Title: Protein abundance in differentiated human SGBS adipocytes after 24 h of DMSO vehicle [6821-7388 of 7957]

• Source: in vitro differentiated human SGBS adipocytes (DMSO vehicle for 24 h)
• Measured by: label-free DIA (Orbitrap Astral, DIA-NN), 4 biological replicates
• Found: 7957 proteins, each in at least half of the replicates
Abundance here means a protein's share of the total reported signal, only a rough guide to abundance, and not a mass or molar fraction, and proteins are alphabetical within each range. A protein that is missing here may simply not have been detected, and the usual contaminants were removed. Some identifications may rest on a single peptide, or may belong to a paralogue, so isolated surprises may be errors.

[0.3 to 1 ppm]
• ABCA3 (Phospholipid-transporting ATPase ABCA3)
• ACSS1 (Acetyl-coenzyme A synthetase 2-like, mitochondrial)
• ACVR2A (Activin receptor type-2A)
• ADAT1 (tRNA-specific adenosine deaminase 1)
• ADIPOR1 (Adiponectin receptor protein 1)
• AEBP1 (Adipocyte enhancer-binding protein 1)
• ALDH8A1 (2-aminomuconic semialdehyde dehydrogenase)
• ALKBH1 (Nucleic acid dioxygenase ALKBH1)
• ALPL (Alkaline phosphatase, tissue-nonspecific isozyme)
• AMIGO2 (Amphoterin-induced protein 2)
• ANK3 (Ankyrin-3)
• AP1AR (AP-1 complex-associated regulatory protein)
• APBA3 (Amyloid-beta A4 precursor protein-binding family A member 3)
• APBB1 (Amyloid beta precursor protein binding family B member 1)
• APLF (Aprataxin and PNK-like factor)
• ARHGAP23 (Rho GTPase-activating protein 23)
• ARHGAP24 (Rho GTPase-activating protein 24)
• ARHGAP32 (Rho GTPase-activating protein 32)
• ARID2 (AT-rich interactive domain-containing protein 2)
• ARL6IP6 (ADP-ribosylation factor-like protein 6-interacting protein 6)
• ARNT (Aryl hydrocarbon receptor nuclear translocator)
• ATXN7L3B (Ataxin-7-like protein 3B)
• BANF1 (Barrier-to-autointegration factor)
• BAZ1A (Bromodomain adjacent to zinc finger domain protein 1A)
• BBS4 (BBSome complex member BBS4)
• BID (BH3-interacting domain death agonist)
• BMAL1 (Basic helix-loop-helix ARNT-like protein 1)
• BMPR1A (Bone morphogenetic protein receptor type-1A)
• BORCS7 (BLOC-1-related complex subunit 7)
• BPTF (Nucleosome-remodeling factor subunit BPTF)
• BRD3 (Bromodomain-containing protein 3)
• BTBD2 (BTB/POZ domain-containing protein 2)
• BTN3A2 (Butyrophilin subfamily 3 member A2)
• C19orf53 (Leydig cell tumor 10 kDa protein homolog)
• C1D (Nuclear nucleic acid-binding protein C1D)
• C1orf43 (Protein C1orf43)
• C1orf52 (UPF0690 protein C1orf52)
• C1QTNF5 (Complement C1q tumor necrosis factor-related protein 5)
• C1RL (Complement C1r subcomponent-like protein)
• CAAP1 (Caspase activity and apoptosis inhibitor 1)
• CAMKK1 (Calcium/calmodulin-dependent protein kinase kinase 1)
• CARNMT1 (Carnosine N-methyltransferase)
• CASKIN2 (Caskin-2)
• CBX8 (Chromobox protein homolog 8)
• CCDC137 (Coiled-coil domain-containing protein 137)
• CCDC59 (Thyroid transcription factor 1-associated protein 26)
• CCDC87 (Coiled-coil domain-containing protein 87)
• CDK17 (Cyclin-dependent kinase 17)
• CEP44 (Centrosomal protein of 44 kDa)
• CFDP1 (Craniofacial development protein 1)
• CHD1 (Chromodomain-helicase-DNA-binding protein 1)
• CINP (Cyclin-dependent kinase 2-interacting protein)
• CLIP4 (CAP-Gly domain-containing linker protein 4)
• CNNM4 (Metal transporter CNNM4)
• COIL (Coilin)
• COMP (Cartilage oligomeric matrix protein)
• COQ4 (Ubiquinone biosynthesis protein COQ4 homolog, mitochondrial)
• CPNE8 (Copine-8)
• CSNK1E (Casein kinase I isoform epsilon)
• CSNK1G2 (Casein kinase I isoform gamma-2)
• CSTF2 (Cleavage stimulation factor subunit 2)
• CTDSPL (CTD small phosphatase-like protein)
• CTF1 (Cardiotrophin-1)
• CUL9 (Cullin-9)
• CWC22 (Pre-mRNA-splicing factor CWC22 homolog)
• CYB5R4 (Cytochrome b5 reductase 4)
• CYP2J2 (Cytochrome P450 2J2)
• DCBLD2 (Discoidin, CUB and LCCL domain-containing protein 2)
• DCLK2 (Serine/threonine-protein kinase DCLK2)
• DDIT4 (DNA damage-inducible transcript 4 protein)
• DENND5B (DENN domain-containing protein 5B)
• DHRS13 (Dehydrogenase/reductase SDR family member 13)
• DHX8 (ATP-dependent RNA helicase DHX8)
• DNAJA4 (DnaJ homolog subfamily A member 4)
• DNAJB9 (DnaJ homolog subfamily B member 9)
• DNMT1 (DNA (cytosine-5)-methyltransferase 1)
• DNTTIP1 (Deoxynucleotidyltransferase terminal-interacting protein 1)
• DOCK10 (Dedicator of cytokinesis protein 10)
• DPH6 (Diphthine--ammonia ligase)
• DPY19L4 (Probable C-mannosyltransferase DPY19L4)
• DTX4 (E3 ubiquitin-protein ligase DTX4)
• E2F4 (Transcription factor E2F4)
• ECM2 (Extracellular matrix protein 2)
• EDEM1 (ER degradation-enhancing alpha-mannosidase-like protein 1)
• EEF2K (Eukaryotic elongation factor 2 kinase)
• EFEMP1 (EGF-containing fibulin-like extracellular matrix protein 1)
• EHMT1 (Histone-lysine N-methyltransferase EHMT1)
• EHMT2 (Histone-lysine N-methyltransferase EHMT2)
• EIF4ENIF1 (Eukaryotic translation initiation factor 4E transporter)
• ELAC1 (Zinc phosphodiesterase ELAC protein 1)
• ELMOD3 (ELMO domain-containing protein 3)
• EMILIN2 (EMILIN-2)
• ENTPD6 (Ectonucleoside triphosphate diphosphohydrolase 6)
• ENTREP3 (Protein ENTREP3)
• EP300 (Histone acetyltransferase p300)
• ERCC5 (DNA excision repair protein ERCC-5)
• ERF (ETS domain-containing transcription factor ERF)
• EVI5 (Ecotropic viral integration site 5 protein homolog)
• F2R (Proteinase-activated receptor 1)
• FAM117B (Protein FAM117B)
• FAM83H (Protein FAM83H)
• FBH1 (F-box DNA helicase 1)
• FBLN1 (Fibulin-1)
• FRG1 (Protein FRG1)
• FRRS1 (Ferric-chelate reductase 1)
• FZD2 (Frizzled-2)
• GAP43 (Neuromodulin)
• GCSH (Glycine cleavage system H protein, mitochondrial)
• GEMIN8 (Gem-associated protein 8)
• GINM1 (Glycoprotein integral membrane protein 1)
• GORAB (RAB6-interacting golgin)
• GUCD1 (Protein GUCD1)
• H2AC21 (Histone H2A type 2-B)
• H3-3A (Histone H3.3)
• HDAC3 (Histone deacetylase 3)
• HEXD (Hexosaminidase D)
• HGH1 (Protein HGH1 homolog)
• HIRA (Protein HIRA)
• HOMER1 (Homer protein homolog 1)
• HPCAL1 (Hippocalcin-like protein 1)
• HPS1 (BLOC-3 complex member HPS1)
• HSP90AA5P (Putative heat shock protein HSP 90-alpha A5)
• IFRD1 (Interferon-related developmental regulator 1)
• IFT88 (Intraflagellar transport protein 88 homolog)
• IL1RAP (Interleukin-1 receptor accessory protein)
• IMP3 (U3 small nucleolar ribonucleoprotein protein IMP3)
• INPP5B (Type II inositol 1,4,5-trisphosphate 5-phosphatase)
• ISY1 (Pre-mRNA-splicing factor ISY1 homolog)
• JAK2 (Tyrosine-protein kinase JAK2)
• JMY (Junction-mediating and -regulatory protein)
• JPH2 (Junctophilin-2)
• KDM2A (Lysine-specific demethylase 2A)
• KIAA1143 (Uncharacterized protein KIAA1143)
• KIAA1671 (Uncharacterized protein KIAA1671)
• KLC3 (Kinesin light chain 3)
• KLHDC2 (Kelch domain-containing protein 2)
• KLHL26 (Kelch-like protein 26)
• LATS1 (Serine/threonine-protein kinase LATS1)
• LENG1 (Leukocyte receptor cluster member 1)
• LHFPL6 (LHFPL tetraspan subfamily member 6 protein)
• LIX1L (LIX1-like protein)
• LOXL1 (Lysyl oxidase homolog 1)
• LOXL4 (Lysyl oxidase homolog 4)
• LPIN2 (Phosphatidate phosphatase LPIN2)
• LRIG2 (Leucine-rich repeats and immunoglobulin-like domains protein 2)
• LRRC32 (Transforming growth factor beta activator LRRC32)
• LRRC8B (Volume-regulated anion channel subunit LRRC8B)
• LTBP1 (Latent-transforming growth factor beta-binding protein 1)
• LURAP1L (Leucine rich adaptor protein 1-like)
• LYSMD3 (LysM and putative peptidoglycan-binding domain-containing protein 3)
• MAD2L1 (Mitotic spindle assembly checkpoint protein MAD2A)
• MAP3K5 (Mitogen-activated protein kinase kinase kinase 5)
• MAZ (Myc-associated zinc finger protein)
• MBD3 (Methyl-CpG-binding domain protein 3)
• MCC (Colorectal mutant cancer protein)
• MCM4 (DNA replication licensing factor MCM4)
• MEAF6 (Chromatin modification-related protein MEAF6)
• MED14 (Mediator of RNA polymerase II transcription subunit 14)
• MED19 (Mediator of RNA polymerase II transcription subunit 19)
• MED30 (Mediator of RNA polymerase II transcription subunit 30)
• MED6 (Mediator of RNA polymerase II transcription subunit 6)
• METTL14 (N(6)-adenosine-methyltransferase non-catalytic subunit METTL14)
• METTL2B (tRNA N(3)-cytidine methyltransferase METTL2B)
• MFAP1 (Microfibrillar-associated protein 1)
• MFSD11 (UNC93-like protein MFSD11)
• MFSD14A (Hippocampus abundant transcript 1 protein)
• MGARP (Protein MGARP)
• MGAT4B (Alpha-1,3-mannosyl-glycoprotein 4-beta-N-acetylglucosaminyltransferase B)
• MGP (Matrix Gla protein)
• MID2 (Probable E3 ubiquitin-protein ligase MID2)
• MMP24OS (Protein MMP24OS)
• MSH4 (MutS protein homolog 4)
• MTERF2 (Transcription termination factor 2, mitochondrial)
• MTFMT (Methionyl-tRNA formyltransferase, mitochondrial)
• NAAA (N-acylethanolamine-hydrolyzing acid amidase)
• NAB2 (NGFI-A-binding protein 2)
• NABP2 (SOSS complex subunit B1)
• NCAM2 (Neural cell adhesion molecule 2)
• NCKAP5L (Nck-associated protein 5-like)
• NCOA3 (Nuclear receptor coactivator 3)
• NDE1 (Nuclear distribution protein nudE homolog 1)
• NELFE (Negative elongation factor E)
• NEPRO (Nucleolus and neural progenitor protein)
• NEU2 (Sialidase-2)
• NFASC (Neurofascin)
• NFATC3 (Nuclear factor of activated T-cells, cytoplasmic 3)
• NFKBIA (NF-kappa-B inhibitor alpha)
• NFXL1 (NF-X1-type zinc finger protein NFXL1)
• NFYC (Nuclear transcription factor Y subunit gamma)
• NHSL1 (NHS-like protein 1)
• NIPAL2 (NIPA-like protein 2)
• NMUR1 (Neuromedin-U receptor 1)
• NOP9 (Nucleolar protein 9)
• NPHP3 (Nephrocystin-3)
• NPR3 (Atrial natriuretic peptide receptor 3)
• NSMCE1 (Non-structural maintenance of chromosomes element 1 homolog)
• NSMCE2 (E3 SUMO-protein ligase NSE2)
• NSUN3 (tRNA (cytosine(34)-C(5))-methyltransferase, mitochondrial)
• NSUN5 (28S rRNA (cytosine-C(5))-methyltransferase)
• NTAQ1 (Protein N-terminal glutamine amidohydrolase)
• NUDT1 (Oxidized purine nucleoside triphosphate hydrolase)
• NUP42 (Nucleoporin NUP42)
• OBI1 (ORC ubiquitin ligase 1)
• OR4K3 (Olfactory receptor 4K3)
• P2RX4 (P2X purinoceptor 4)
• PABIR1 (PPP2R1A-PPP2R2A-interacting phosphatase regulator 1)
• PAFAH1B3 (Platelet-activating factor acetylhydrolase IB subunit alpha1)
• PARP12 (Protein mono-ADP-ribosyltransferase PARP12)
• PAXIP1 (PAX-interacting protein 1)
• PCDH10 (Protocadherin-10)
• PCDHGB5 (Protocadherin gamma-B5)
• PET117 (Protein PET117 homolog, mitochondrial)
• PFDN5 (Prefoldin subunit 5)
• PHF1 (PHD finger protein 1)
• PIGB (GPI alpha-1,2-mannosyltransferase 3)
• PLCL1 (Inactive phospholipase C-like protein 1)
• PLEKHA7 (Pleckstrin homology domain-containing family A member 7)
• PLEKHB2 (Pleckstrin homology domain-containing family B member 2)
• PMS2 (Mismatch repair endonuclease PMS2)
• PNPLA3 (1-acylglycerol-3-phosphate O-acyltransferase PNPLA3)
• POF1B (Protein POF1B)
• POLA2 (DNA polymerase alpha subunit B)
• POLR1F (DNA-directed RNA polymerase I subunit RPA43)
• POM121C (Nuclear envelope pore membrane protein POM 121C)
• POU2F1 (POU domain, class 2, transcription factor 1)
• PRR12 (Proline-rich protein 12)
• PRSS23 (Serine protease 23)
• PRXL2C (Peroxiredoxin-like 2C)
• PSEN2 (Presenilin-2)
• PTMA (Prothymosin alpha)
• PTPDC1 (Protein tyrosine phosphatase domain-containing protein 1)
• PUSL1 (tRNA pseudouridine synthase-like 1)
• PYROXD2 (Pyridine nucleotide-disulfide oxidoreductase domain-containing protein 2)
• R3HCC1L (Coiled-coil domain-containing protein R3HCC1L)
• RAB11FIP1 (Rab11 family-interacting protein 1)
• RBM19 (Probable RNA-binding protein 19)
• RBM48 (RNA-binding protein 48)
• RBM4B (RNA-binding protein 4B)
• RFFL (E3 ubiquitin-protein ligase rififylin)
• RFNG (Beta-1,3-N-acetylglucosaminyltransferase radical fringe)
• RIC8B (Chaperone Ric-8B)
• RNF135 (E3 ubiquitin-protein ligase RNF135)
• RNF150 (RING finger protein 150)
• RPP21 (Ribonuclease P protein subunit p21)
• RPS19BP1 (Active regulator of SIRT1)
• RREB1 (Ras-responsive element-binding protein 1)
• RRP15 (RRP15-like protein)
• RRP7A (Ribosomal RNA-processing protein 7 homolog A)
• RUBCN (Run domain Beclin-1-interacting and cysteine-rich domain-containing protein)
• RYBP (RING1 and YY1-binding protein)
• S1PR2 (Sphingosine 1-phosphate receptor 2)
• SDC4 (Syndecan-4)
• SDCCAG8 (Serologically defined colon cancer antigen 8)
• SELPLG (P-selectin glycoprotein ligand 1)
• SEMA7A (Semaphorin-7A)
• SEPTIN4 (Septin-4)
• SERPINI1 (Neuroserpin)
• SETD1A (Histone-lysine N-methyltransferase SETD1A)
• SGSM3 (Small G protein signaling modulator 3)
• SHB (SH2 domain-containing adapter protein B)
• SHROOM1 (Protein Shroom1)
• SIAH2 (E3 ubiquitin-protein ligase SIAH2)
• SIPA1L3 (Signal-induced proliferation-associated 1-like protein 3)
• SIRT6 (NAD-dependent protein deacylase sirtuin-6)
• SLC22A5 (Organic cation/carnitine transporter 2)
• SLC23A2 (Solute carrier family 23 member 2)
• SLC25A45 (Solute carrier family 25 member 45)
• SLC35E2B (Solute carrier family 35 member E2B)
• SLC38A1 (Sodium-coupled neutral amino acid symporter 1)
• SLC46A1 (Proton-coupled folate transporter)
• SLC9A7 (Sodium/hydrogen exchanger 7)
• SLC9A8 (Sodium/hydrogen exchanger 8)
• SMARCAD1 (SWI/SNF-related matrix-associated actin-dependent regulator of chromatin subfamily A containing DEAD/H box 1)
• SNX25 (Sorting nexin-25)
• SPEN (Msx2-interacting protein)
• SPON2 (Spondin-2)
• SRPX2 (Sushi repeat-containing protein SRPX2)
• STEEP1 (STING ER exit protein)
• STK17A (Serine/threonine-protein kinase 17A)
• SUCO (SUN domain-containing ossification factor)
• SVIP (Small VCP/p97-interacting protein)
• SYPL2 (Synaptophysin-like protein 2)
• TAB2 (TGF-beta-activated kinase 1 and MAP3K7-binding protein 2)
• TAB3 (TGF-beta-activated kinase 1 and MAP3K7-binding protein 3)
• TAF9 (Transcription initiation factor TFIID subunit 9)
• TAGLN3 (Transgelin-3)
• TBX15 (T-box transcription factor TBX15)
• TERF2 (Telomeric repeat-binding factor 2)
• TFEB (Transcription factor EB)
• TGFBR1 (TGF-beta receptor type-1)
• THOC5 (THO complex subunit 5)
• THOC7 (THO complex subunit 7)
• TIMM10B (Mitochondrial import inner membrane translocase subunit Tim10 B)
• TIMM8A (Mitochondrial import inner membrane translocase subunit Tim8 A)
• TLCD3A (TLC domain-containing protein 3A)
• TLE5 (TLE family member 5)
• TMEM184B (Transmembrane protein 184B)
• TMEM218 (Transmembrane protein 218)
• TMEM50A (Transmembrane protein 50A)
• TNFAIP1 (BTB/POZ domain-containing adapter for CUL3-mediated RhoA degradation protein 2)
• TNFRSF12A (Tumor necrosis factor receptor superfamily member 12A)
• TNFSF8 (Tumor necrosis factor ligand superfamily member 8)
• TOP3A (DNA topoisomerase 3-alpha)
• TPCN1 (Two pore channel protein 1)
• TRAF3IP1 (TRAF3-interacting protein 1)
• TSPAN31 (Tetraspanin-31)
• TSR3 (18S rRNA aminocarboxypropyltransferase)
• TTC14 (Tetratricopeptide repeat protein 14)
• TUB (Tubby protein homolog)
• TUBB8 (Tubulin beta-8 chain)
• TULP3 (Tubby-related protein 3)
• TUSC2 (Tumor suppressor candidate 2)
• TXNDC15 (Thioredoxin domain-containing protein 15)
• UBAP1 (Ubiquitin-associated protein 1)
• UBE2B (Ubiquitin-conjugating enzyme E2 B)
• UBQLN1 (Ubiquilin-1)
• UBR7 (Putative E3 ubiquitin-protein ligase UBR7)
• USF2 (Upstream stimulatory factor 2)
• USP12 (Ubiquitin carboxyl-terminal hydrolase 12)
• UTP3 (Something about silencing protein 10)
• UTP4 (U3 small nucleolar RNA-associated protein 4 homolog)
• UTP6 (U3 small nucleolar RNA-associated protein 6 homolog)
• VHL (von Hippel-Lindau disease tumor suppressor)
• VPS13B (Intermembrane lipid transfer protein VPS13B)
• VPS37A (Vacuolar protein sorting-associated protein 37A)
• WDR54 (WD repeat-containing protein 54)
• WRNIP1 (ATPase WRNIP1)
• WTAP (Pre-mRNA-splicing regulator WTAP)
• WWTR1 (WW domain-containing transcription regulator protein 1)
• ZBTB45 (Zinc finger and BTB domain-containing protein 45)
• ZCCHC17 (Zinc finger CCHC domain-containing protein 17)
• ZFC3H1 (Zinc finger C3H1 domain-containing protein)
• ZFP91 (E3 ubiquitin-protein ligase ZFP91)
• ZNF512B (Zinc finger protein 512B)
• ZNF654 (Zinc finger protein 654)
• ZNHIT1 (Zinc finger HIT domain-containing protein 1)

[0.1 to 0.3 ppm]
• ABCC10 (ATP-binding cassette sub-family C member 10)
• ABITRAM (Protein Abitram)
• ABL2 (Tyrosine-protein kinase ABL2)
• ACTR8 (Actin-related protein 8)
• ADAT2 (tRNA-specific adenosine deaminase 2)
• AFF4 (AF4/FMR2 family member 4)
• AFTPH (Aftiphilin)
• ALDH3B1 (Aldehyde dehydrogenase family 3 member B1)
• ANAPC10 (Anaphase-promoting complex subunit 10)
• ANKRD13D (Ankyrin repeat domain-containing protein 13D)
• APOL3 (Apolipoprotein L3)
• ARL2BP (ADP-ribosylation factor-like protein 2-binding protein)
• ASB13 (Ankyrin repeat and SOCS box protein 13)
• ATG4C (Cysteine protease ATG4C)
• ATP1B1 (Sodium/potassium-transporting ATPase subunit beta-1)
• BBS5 (BBSome complex member BBS5)
• BRF1 (Transcription factor IIIB 90 kDa subunit)
• BTN3A1 (Butyrophilin subfamily 3 member A1)
• C19orf47 (Uncharacterized protein C19orf47)
• C1orf122 (Uncharacterized protein C1orf122)
• CBLL1 (E3 ubiquitin-protein ligase Hakai)
• CBX4 (E3 SUMO-protein ligase CBX4)
• CCDC91 (Coiled-coil domain-containing protein 91)
• CD200 (OX-2 membrane glycoprotein)
• CDC37L1 (Hsp90 co-chaperone Cdc37-like 1)
• CDC42EP3 (Cdc42 effector protein 3)
• CDC42SE1 (CDC42 small effector protein 1)
• CDK13 (Cyclin-dependent kinase 13)
• CDK8 (Cyclin-dependent kinase 8)
• CFAP298 (Cilia- and flagella-associated protein 298)
• CFAP97 (Cilia- and flagella-associated protein 97)
• CHCHD4 (Mitochondrial intermembrane space import and assembly protein 40)
• CHST12 (Carbohydrate sulfotransferase 12)
• CHURC1 (Protein Churchill)
• CMC4 (Cx9C motif-containing protein 4)
• COA8 (Cytochrome c oxidase assembly factor 8)
• CPNE7 (Copine-7)
• CSGALNACT2 (Chondroitin sulfate N-acetylgalactosaminyltransferase 2)
• CTNNAL1 (Alpha-catulin)
• CUSTOS (Protein CUSTOS)
• CXXC5 (CXXC-type zinc finger protein 5)
• CYB561 (Transmembrane ascorbate-dependent reductase CYB561)
• CYTH1 (Cytohesin-1)
• DCP2 (m7GpppN-mRNA hydrolase)
• DERPC (Decreased expression in renal and prostate cancer protein)
• DESI2 (Deubiquitinase DESI2)
• DGCR8 (Microprocessor complex subunit DGCR8)
• DGKB (Diacylglycerol kinase beta)
• ECM1 (Extracellular matrix protein 1)
• EEF2KMT (Protein-lysine N-methyltransferase EEF2KMT)
• ENC1 (Ectoderm-neural cortex protein 1)
• ENPP2 (Autotaxin)
• EP400 (E1A-binding protein p400)
• ERCC8 (DNA excision repair protein ERCC-8)
• FAM133B (Protein FAM133B)
• FAM193A (Protein FAM193A)
• FASTK (Fas-activated serine/threonine kinase)
• FBXO44 (F-box only protein 44)
• FCF1 (rRNA-processing protein FCF1 homolog)
• FCHSD2 (F-BAR and double SH3 domains protein 2)
• FMO4 (Dimethylaniline monooxygenase [N-oxide-forming] 4)
• FRA10AC1 (Protein FRA10AC1)
• FYB1 (FYN-binding protein 1)
• GALNT4 (Polypeptide N-acetylgalactosaminyltransferase 4)
• GATC (Glutamyl-tRNA(Gln) amidotransferase subunit C, mitochondrial)
• GFOD2 (Glucose-fructose oxidoreductase domain-containing protein 2)
• GIGYF1 (GRB10-interacting GYF protein 1)
• GMIP (GEM-interacting protein)
• GPAT3 (Glycerol-3-phosphate acyltransferase 3)
• GPR37 (Prosaposin receptor GPR37)
• HAVCR2 (Hepatitis A virus cellular receptor 2)
• HDAC11 (Histone deacetylase 11)
• HIGD1A (HIG1 domain family member 1A, mitochondrial)
• HIVEP2 (Transcription factor HIVEP2)
• HOXC8 (Homeobox protein Hox-C8)
• HPGD (15-hydroxyprostaglandin dehydrogenase [NAD(+)])
• HYAL2 (Hyaluronidase-2)
• IFT57 (Intraflagellar transport protein 57 homolog)
• IFT81 (Intraflagellar transport protein 81 homolog)
• IL17RA (Interleukin-17 receptor A)
• IRAG1 (Inositol 1,4,5-triphosphate receptor associated 1)
• ISYNA1 (Inositol-3-phosphate synthase 1)
• IVNS1ABP (Influenza virus NS1A-binding protein)
• KCNAB2 (Voltage-gated potassium channel subunit beta-2)
• KCTD18 (BTB/POZ domain-containing protein KCTD18)
• KCTD3 (BTB/POZ domain-containing protein KCTD3)
• KCTD5 (BTB/POZ domain-containing protein KCTD5)
• KHDC4 (KH homology domain-containing protein 4)
• KICS2 (KICSTOR subunit 2)
• KLHL11 (Kelch-like protein 11)
• KLHL20 (Kelch-like protein 20)
• KLHL21 (Kelch-like protein 21)
• KSR1 (Kinase suppressor of Ras 1)
• LDB1 (LIM domain-binding protein 1)
• LMTK2 (Serine/threonine-protein kinase LMTK2)
• LRCH1 (Leucine-rich repeat and calponin homology domain-containing protein 1)
• LRP5 (Low-density lipoprotein receptor-related protein 5)
• LRRC20 (Leucine-rich repeat-containing protein 20)
• MAD2L1BP (MAD2L1-binding protein)
• MAF1 (Repressor of RNA polymerase III transcription MAF1 homolog)
• MAGED4 (Melanoma-associated antigen D4)
• MBNL2 (Muscleblind-like protein 2)
• MBP (Myelin basic protein)
• MED25 (Mediator of RNA polymerase II transcription subunit 25)
• MEDAG (Mesenteric estrogen-dependent adipogenesis protein)
• MFAP5 (Microfibrillar-associated protein 5)
• MFSD14B (Hippocampus abundant transcript-like protein 1)
• MGAT3 (Beta-1,4-mannosyl-glycoprotein 4-beta-N-acetylglucosaminyltransferase)
• MINDY2 (Ubiquitin carboxyl-terminal hydrolase MINDY-2)
• MMACHC (Cyanocobalamin reductase / alkylcobalamin dealkylase)
• MMP19 (Matrix metalloproteinase-19)
• MMTAG2 (Multiple myeloma tumor-associated protein 2)
• MRGBP (MRG/MORF4L-binding protein)
• MRM1 (rRNA methyltransferase 1, mitochondrial)
• MT1F/MT1B/MT1L (Metallothionein-1F)
• MTERF1 (Transcription termination factor 1, mitochondrial)
• MTSS1 (Protein MTSS 1)
• NASP (Nuclear autoantigenic sperm protein)
• NEMP2 (Nuclear envelope integral membrane protein 2)
• NHLRC1 (E3 ubiquitin-protein ligase NHLRC1)
• NIPAL3 (NIPA-like protein 3)
• NKTR (NK-tumor recognition protein)
• NOL7 (U3 small nucleolar RNA-associated protein NOL7)
• NSMCE3 (Non-structural maintenance of chromosomes element 3 homolog)
• P2RX6 (P2X purinoceptor 6)
• PARP3 (Protein mono-ADP-ribosyltransferase PARP3)
• PCBP4 (Poly(rC)-binding protein 4)
• PCDHGA11 (Protocadherin gamma-A11)
• PCDHGA4 (Protocadherin gamma-A4)
• PDCD1LG2 (Programmed cell death 1 ligand 2)
• PDCD2 (Programmed cell death protein 2)
• PEX19 (Peroxisomal biogenesis factor 19)
• PGAP6 (Post-GPI attachment to proteins factor 6)
• PHRF1 (PHD and RING finger domain-containing protein 1)
• PIAS1 (E3 SUMO-protein ligase PIAS1)
• PIGM (GPI alpha-1,4-mannosyltransferase I, catalytic subunit)
• PLD1 (Phospholipase D1)
• PLD2 (Phospholipase D2)
• PLEKHJ1 (Pleckstrin homology domain-containing family J member 1)
• PMS1 (PMS1 protein homolog 1)
• POLR3GL (DNA-directed RNA polymerase III subunit RPC7-like)
• PPP1R16A (Protein phosphatase 1 regulatory subunit 16A)
• PPP1R2 (Protein phosphatase inhibitor 2)
• PPP3R1 (Calcineurin subunit B type 1)
• PSD3 (PH and SEC7 domain-containing protein 3)
• PSME3IP1 (PSME3-interacting protein)
• PTBP2 (Polypyrimidine tract-binding protein 2)
• PUS3 (tRNA pseudouridine(38/39) synthase)
• PYCARD (Apoptosis-associated speck-like protein containing a CARD)
• RAB11FIP2 (Rab11 family-interacting protein 2)
• RAD1 (Cell cycle checkpoint protein RAD1)
• RALGPS2 (Ras-specific guanine nucleotide-releasing factor RalGPS2)
• RANBP17 (Ran-binding protein 17)
• RASSF2 (Ras association domain-containing protein 2)
• RCOR3 (REST corepressor 3)
• RGL2 (Ral guanine nucleotide dissociation stimulator-like 2)
• RIT1 (GTP-binding protein Rit1)
• RNF10 (E3 ubiquitin-protein ligase RNF10)
• RNF139 (E3 ubiquitin-protein ligase RNF139)
• RNF146 (E3 ubiquitin-protein ligase RNF146)
• RTL8C (Retrotransposon Gag-like protein 8C)
• SAAL1 (Protein SAAL1)
• SAV1 (Protein salvador homolog 1)
• SDC1 (Syndecan-1)
• SEC61A2 (Protein transport protein Sec61 subunit alpha isoform 2)
• SGMS1 (Phosphatidylcholine:ceramide cholinephosphotransferase 1)
• SH2D7 (SH2 domain-containing protein 7)
• SH3BP5 (SH3 domain-binding protein 5)
• SHARPIN (Sharpin)
• SIRT4 (NAD-dependent protein lipoamidase sirtuin-4, mitochondrial)
• SLC11A2 (Natural resistance-associated macrophage protein 2)
• SLC18B1 (MFS-type transporter SLC18B1)
• SLC19A2 (Thiamine transporter 1)
• SLC25A40 (Mitochondrial glutathione transporter SLC25A40)
• SLC27A5 (Long-chain fatty acid transport protein 5)
• SLC39A6 (Zinc transporter ZIP6)
• SLCO4C1 (Solute carrier organic anion transporter family member 4C1)
• SMARCD3 (SWI/SNF-related matrix-associated actin-dependent regulator of chromatin subfamily D member 3)
• SMPD2 (Sphingomyelin phosphodiesterase 2)
• SOS2 (Son of sevenless homolog 2)
• ST3GAL6 (Type 2 lactosamine alpha-2,3-sialyltransferase)
• STARD5 (StAR-related lipid transfer protein 5)
• STN1 (CST complex subunit STN1)
• SUZ12 (Polycomb protein SUZ12)
• SYBU (Syntabulin)
• TADA3 (Transcriptional adapter 3)
• TAF12 (Transcription initiation factor TFIID subunit 12)
• TAF2 (Transcription initiation factor TFIID subunit 2)
• TAF5L (TAF5-like RNA polymerase II p300/CBP-associated factor-associated factor 65 kDa subunit 5L)
• TAF6 (Transcription initiation factor TFIID subunit 6)
• TAF6L (TAF6-like RNA polymerase II p300/CBP-associated factor-associated factor 65 kDa subunit 6L)
• TBP (TATA-box-binding protein)
• TCF12 (Transcription factor 12)
• TFPI2 (Tissue factor pathway inhibitor 2)
• THTPA (Thiamine-triphosphatase)
• TMEM138 (Transmembrane protein 138)
• TMEM267 (Transmembrane protein 267)
• TMEM9 (Proton-transporting V-type ATPase complex assembly regulator TMEM9)
• TNFAIP8L3 (Tumor necrosis factor alpha-induced protein 8-like protein 3)
• TNKS (Poly [ADP-ribose] polymerase tankyrase-1)
• TRMT10A (tRNA methyltransferase 10 homolog A)
• TUSC1 (Tumor suppressor candidate gene 1 protein)
• UBN1 (Ubinuclein-1)
• UFSP1 (Ufm1-specific protease 1)
• UQCC4 (Ubiquinol-cytochrome c reductase complex assembly factor 4)
• USP3 (Ubiquitin carboxyl-terminal hydrolase 3)
• UTP11 (Probable U3 small nucleolar RNA-associated protein 11)
• UTP18 (U3 small nucleolar RNA-associated protein 18 homolog)
• UTP23 (rRNA-processing protein UTP23 homolog)
• VPS37C (Vacuolar protein sorting-associated protein 37C)
• VPS72 (Vacuolar protein sorting-associated protein 72 homolog)
• VSIG10L (V-set and immunoglobulin domain-containing protein 10-like)
• WBP4 (WW domain-binding protein 4)
• WDR25 (WD repeat-containing protein 25)
• WDR43 (WD repeat-containing protein 43)
• WDR46 (WD repeat-containing protein 46)
• XPNPEP2 (Xaa-Pro aminopeptidase 2)
• YAF2 (YY1-associated factor 2)
• YBX2 (Y-box-binding protein 2)
• ZBTB21 (Zinc finger and BTB domain-containing protein 21)
• ZC3H13 (Zinc finger CCCH domain-containing protein 13)
• ZCCHC3 (Zinc finger CCHC domain-containing protein 3)
• ZCRB1 (Zinc finger CCHC-type and RNA-binding motif-containing protein 1)
• ZDHHC6 (Palmitoyltransferase ZDHHC6)
• ZDHHC8 (Palmitoyltransferase ZDHHC8)
• ZFAND5 (AN1-type zinc finger protein 5)
• ZKSCAN1 (Zinc finger protein with KRAB and SCAN domains 1)
• ZNF316 (Zinc finger protein 316)
• ZNF362 (Zinc finger protein 362)
• ZNF511 (Zinc finger protein 511)
• ZNF592 (Zinc finger protein 592)
• ZNF830 (Zinc finger protein 830)